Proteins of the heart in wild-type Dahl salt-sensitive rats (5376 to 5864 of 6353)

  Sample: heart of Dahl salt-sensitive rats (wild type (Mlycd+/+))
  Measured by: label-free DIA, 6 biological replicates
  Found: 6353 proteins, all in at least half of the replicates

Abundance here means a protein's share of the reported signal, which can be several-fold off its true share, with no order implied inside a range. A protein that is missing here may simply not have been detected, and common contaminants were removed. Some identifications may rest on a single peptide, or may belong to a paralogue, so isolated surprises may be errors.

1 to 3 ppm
  A0A096MKI6, ERCC excision repair 5, endonuclease
  A0A0G2K0H3, Low-density lipoprotein receptor-related protein
  A0A0G2K557, PHD finger protein 1
  A0A0G2K831, O-acyl-ADP-ribose deacylase 1
  A0A1W2Q645, Sulfatase modifying factor 2
  A0A8I5ZKJ9, Non-specific serine/threonine protein kinase
  A0A8I5ZL52, Similar to RIKEN cDNA 1700025G04 gene
  A0A8I6A075, ADP/ATP translocase
  A0A8I6A0T5, Dynactin subunit 5
  A0A8I6A2D8, Olfactory receptor
  A0A8I6A5I4, COMMD1 N-terminal domain-containing protein
  A0A8I6A6W7, Ig-like domain-containing protein
  A0A8I6ABB9, Hypothetical LOC287798
  A0A8I6AIU4, Ig-like domain-containing protein
  A0A8I6AM23, Tyrosine-protein kinase
  A0A8I6AR02, Uncharacterized protein
  A0A8I6GK94, protein-tyrosine-phosphatase
  A0A8J8XWH8, Euchromatic histone lysine methyltransferase 2
  Abhd6
  Abr
  Acbd5
  Adarb1
  Adat3
  Adnp
  Adrm1
  Afap1
  Afap1l2
  Ahsp
  Airim
  Akap13
  Akap14
  Akap7
  Aktip
  Aldh1l2
  Alkbh1
  Amotl2
  Angptl1
  Ap4e1
  Ap4m1
  Arap3
  Arhgap25
  Arhgap27
  Arhgap29
  Arid2
  Asb12
  Ascc2
  Ascc3
  Atf7
  Atg4b
  B0BMZ0, Neuralized E3 ubiquitin protein ligase 2
  B3galt6
  B4galnt4
  B5DEP3, Anaphase-promoting complex subunit 10
  B5DF98, Map3k3 protein
  Bfar
  Birc2
  Bod1
  Bod1l1
  Bptf
  Brd7
  Brix1
  C1r
  Cadps
  Casp7
  Casp9
  Ccdc25
  Ccdc88a
  Ccnd3
  Cd180
  Cd74
  Cd82
  Cdc16
  Cdk13
  Cdk14
  Cdkn2aip
  Cenpc
  Cep135
  Cep170b
  Cetn3
  Chic2
  Clasrp
  Clptm1l
  Cnot11
  Commd4
  Commd9
  Cpsf2
  Crbn
  Crot
  Csad
  Cstf3
  Ctsf
  Ctu1
  Cul7
  Cwc25
  Cyp2u1
  Cyp4v2
  D3ZHQ1, Dipeptidylpeptidase 8
  D3ZQH7, NADH dehydrogenase [ubiquinone] 1 beta subcomplex subunit 4
  Dapk2
  Deptor
  Dhx32
  Dnaaf5
  Dnajb1
  Dnajb9
  Dnajc25
  Dtnbp1
  Ebna1bp2
  Ehmt1
  Eif2b1
  Eif4enif1
  ENSRNOG00000071049
  Esrra
  Exoc5
  Ext1
  F1M2M6, NTF2 domain-containing protein
  F1M6Q2, Ciliary rootlet coiled-coil, rootletin
  F5
  Fam171a1
  Fam174a
  Fam98c
  Fastkd1
  Fez2
  Fggy
  Fra10ac1
  Fryl
  Fut8
  G3V785, N(alpha)-acetyltransferase 38, NatC auxiliary subunit
  Garre1
  Gas7
  Gbp6-ps2
  Gca
  Gcc1
  Gfpt2
  Gla
  Gnl3
  Gp9
  Gpat4
  Gpm6a
  Gtf3c1
  Heph
  Herc1
  Hsd11b1
  Htt
  Igf1r
  Igfbp5
  Ikbip
  Ina
  Ino80c
  Inpp4a
  Ints3
  Ipo8
  Kcnj2
  Kidins220
  Kif13b
  Kifap3
  Kifc3
  Kin
  Kmt2a
  Lgals8
  Lpcat1
  Lss
  Lyz1
  Maged1
  Marchf7
  Matn2
  Mboat7
  Mcm2
  Mcm5
  Mfap1al1
  Mkln1
  Mllt3
  Mmrn1
  Mocs3
  Morc2
  Mospd2
  Mov10
  Mterf3
  Mtmr3
  Mto1
  Myo9b
  Naa80
  Nav1
  Nbeal1
  Nckap5l
  Ncoa3
  Nefm
  Neu1
  Ninj1
  Nipbl
  Nmnat1
  Nrip2
  Nup188
  Nup85
  Os9
  P2rx7
  Pals1
  Papss2
  Paxbp1
  Pcsk6
  Pelp1
  Pex11b
  Pgghg
  Pi4kb
  Pibf1
  Pign
  Pigq
  Pik3c3
  Pitpnm2
  Plekhm2
  Plscr4
  Plxdc2
  Plxna1
  Pno1
  Pnpla7
  Pofut1
  Pold2
  Polg
  Polg2
  Polr2m
  Ppip5k1
  Ppp1r1a
  Ppp1r37
  Prex1
  Prkar2b
  Prkd2
  Prom1
  Prtfdc1
  Prune2
  Psmg3
  Pstpip1
  Ptcd1
  Pten
  Ptprc
  Ptprg
  Pus1
  Q497A9, Eukaryotic translation initiation factor 4E binding protein 2
  Q4G008, Uncharacterized protein KIAA0930 homolog
  Q5M7T7, Platelet-activating factor acetylhydrolase
  Q5XIN4, Myotubularin related protein 9
  Q6AYN8, DNA replication licensing factor MCM7
  Ranbp6
  Ranbp9
  Rap2c
  Rasa4
  Rassf3
  Rbbp6
  Rfx1
  Rims1
  Ripk2
  Rmdn2
  Rmnd1
  Rnf170
  Rogdi
  Rprd1b
  Rrp12
  S100a8
  Sash1
  Scaf8
  Selenov
  Septin10
  Septin5
  Septin6
  Serinc1
  Sestd1
  Sgsh
  Sh2d3c
  Sh3bp1
  Shc1
  Shoc2
  Shroom2
  Slc26a6
  Slc4a4
  Slx9
  Smarcd1
  Smco1
  Smg8
  Snap91
  Snx15
  Sp2
  Sp3
  Spast
  Spata13
  Specc1
  Spon1
  Spry2
  Srd5a3
  Srgn
  Ssna1
  St3gal6
  Stam2
  Stat5a
  Strip1
  Stxbp6
  Sult1c1
  Sult1c2
  Sv2a
  Sympk
  Taf7
  Tanc2
  Tbc1d1
  Tcn2
  Timp3
  Tmem135
  Tmem175
  Tmem63a
  Tmem68
  Tmub1
  Top2a
  Tpsab1
  Trdmt1
  Trim65
  Trub2
  Tsen15
  Tsen34
  Tusc1
  Tut4
  Ubap1
  Ube2q1
  Ubr5
  Ulk3
  Unc45a
  Usp38
  Usp40
  Usp6nl
  Vamp4
  Vav2
  Vezf1
  Vmp1
  Vps50
  Wdfy3
  Wdr24
  Xpo5
  Xrcc1
  Yipf5
  Zcchc8
  Zfp91
  Zfyve21
  Zhx3
  Zmynd8
  Zrsr2-ps1

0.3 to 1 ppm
  A0A8I5ZLJ0, Gem nuclear organelle associated protein 8
  A0A8I6A692, Phosphotyrosine interaction domain containing 1
  A0A8I6G4F0, Thrombospondin 3
  A2m
  Actr8
  Adamts1
  Adh6
  Ak6
  Akr1d1
  Alg13
  Amdhd2
  Anapc2
  Ankle2
  Aptx
  Ash2l
  Atxn1
  B4gat1
  B5DEI6, Nuclear nucleic acid-binding protein C1D
  Bcl9l
  Bfsp1
  Bpnt2
  Bysl
  Camk2n1/Camk2n2
  Cask
  Ccnk
  Cct6b
  Cd163
  Clcc1
  Clec16a
  Clip2
  Cnnm4
  Commd8
  Crebbp
  Crispld2
  Cth
  Cul4b
  Cxxc1
  Cyp17a1
  Cyth3
  Dchs1
  Dgkd
  Dusp7
  ENSRNOG00000062624
  Esrrg
  Fads3
  Fam234b
  Fbxo47
  Fer
  Fermt3
  Fitm2
  Flt1
  Foxj2
  G3V7R5, Glutaredoxin-like protein
  Gkap1
  Gpbp1
  Gpr162
  Gprasp1
  Gtf2e2
  Hacl1
  Igsf3
  Jak2
  Jmjd1c
  Kalrn
  Kank4
  Kifbp
  Klhl20
  Leo1
  Loxl2
  Lrrc27
  Lrrc58
  Magix
  Man1a2
  Map3k11
  Mau2
  Mcmbp
  Med23
  Mphosph10
  Mrs2
  Msr1
  Mthfsd
  Myo5a
  Naa16
  Nadsyn1
  Nf1
  Nob1
  Npl
  Nudt1
  Ofd1
  Pdrg1
  Peak1
  Pex13
  Phf11
  Phkg2
  Pik3ap1
  Plce1
  Plek
  Plxna4
  Pold1
  Pomgnt1
  Pomk
  Ppan
  Ppdpf
  Ppp2r2d
  Prkdc
  Proser1
  Prr3
  Rab27b
  Rbm45
  Rbsn
  Rel
  Rfc4
  Rhod
  Rit1
  Rnf214
  Rnls
  Scly
  Selenon
  Serpine1
  Sesn3
  Sfswap
  Sgk3
  Slc25a25
  Slc30a6
  Slc36a1
  Slc43a1
  Slc7a6os
  Smg1
  Smoc2
  Srbd1
  Srpk3
  Srsf9
  Sugp1
  Syngr3
  Tada3
  Tef
  Th
  Tjap1
  Tm9sf2
  Tmem115
  Traf2
  Trio
  Vhl
  Wdr47
  Wrnip1
  Xylb
  Ybx2
  Zfp280d
  Zfp330
  Znf24